Title: Man1b1 (Endoplasmic reticulum mannosyl-oligosaccharide 1,2-alpha-mannosidase), Rattus norvegicus

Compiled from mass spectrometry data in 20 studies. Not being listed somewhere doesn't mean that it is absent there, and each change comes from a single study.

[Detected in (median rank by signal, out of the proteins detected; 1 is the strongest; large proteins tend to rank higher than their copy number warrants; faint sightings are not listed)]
- submandibular gland  rank 720 of 4700 (1 study)
- prostate  rank 990 of 3900 (1 study)
- bone marrow mesenchymal stromal cells  rank 1500 of 7300 (1 study)
- neurointermediate lobe of pituitary  rank 2000 of 7400 (2 studies, 1500 to 2500)
- kidney tubules  rank 2600 of 5900 (1 study)
- liver  rank 2500 of 5200 (2 studies, 890 to 4100)
- INS-1 832/13 cells  rank 2000 of 3200 (1 study)
- RCS cells  rank 2200 of 3400 (1 study)
- R28 cells  rank 2600 of 4200 (1 study)
- glomerulus  rank 3300 of 6200 (1 study)
- trigeminal ganglion  rank 3200 of 4800 (1 study)
- frontal cortex  rank 4000 of 6700 (1 study)
- INS-1E cells  rank 4900 of 10000 (1 study)
- cultured neuronal cells  rank 3900 of 6300 (1 study)
- heart primordium  rank 4800 of 7200 (1 study)
- primitive heart tube  rank 4900 of 7100 (1 study)

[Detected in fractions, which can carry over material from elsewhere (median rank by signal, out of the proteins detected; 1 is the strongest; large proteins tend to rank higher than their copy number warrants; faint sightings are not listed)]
- L6 myoblasts, membranes  rank 280 of 6200 (1 study)

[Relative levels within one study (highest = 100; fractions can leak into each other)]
- fractions of INS-1E cells: membranes 100, whole 43, nucleus 29

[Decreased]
- angiotumoroids of primary rat breast tumor cells co-cultured with adipose-derived microvascular fragments in low-attachment culture vs spheroids of rat adipose-derived microvascular fragments grown in low-attachment culture | angiotumoroid (tumor cells plus microvascular fragments) vs microvascular fragment spheroid | 1.7× (n=4)
- membrane-enriched fraction of rat L6 myoblast cell line differentiated into myotubes | 3 days of differentiation vs undifferentiated myoblasts | 2.1× (n=3)
- membrane-enriched fraction of rat L6 myoblast cell line differentiated into myotubes | 7-day myotubes vs undifferentiated myoblasts | 3.1× (n=3)
- rat alveolar macrophage NR8383 cells | iE-DAP (24 h) vs untreated | 1.6× (n=4)

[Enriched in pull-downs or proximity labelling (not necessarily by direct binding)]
- streptavidin pull-downs of pacSph-labelled sphingolipid-protein complexes from Sgpl1-knockout rat Ins1E cells | UV crosslinking vs no UV, after pacSph labelling | 3.9× (n=4, technical repeats)

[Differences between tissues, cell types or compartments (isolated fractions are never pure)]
- Rattus norvegicus INS-1E cells | membrane fraction vs total lysate | 2× higher (n=3)
- Rattus norvegicus INS-1E cells | nucleus vs total lysate | 1.6× lower (n=3)